## SRSF3 Serine and arginine rich splicing factor 3, Oryctolagus cuniculus

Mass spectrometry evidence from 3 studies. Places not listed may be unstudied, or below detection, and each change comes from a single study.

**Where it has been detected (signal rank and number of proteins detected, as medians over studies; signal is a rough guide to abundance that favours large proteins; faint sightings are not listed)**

• liver; rank 590 of 1100 (1 study)
• liver (Oryctolagus cuniculus with Rabbit haemorrhagic disease virus); rank 790 of 1200 (1 study)
• heart left ventricle; rank 2600 of 4300 (1 study)

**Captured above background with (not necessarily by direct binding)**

• Su9 presequence-DHFR pull-down vs DHFR alone — anti-DHFR immunoprecipitates from rabbit reticulocyte lysate containing in vitro synthesized DHFR — quantified only in Su9-DHFR (n=3)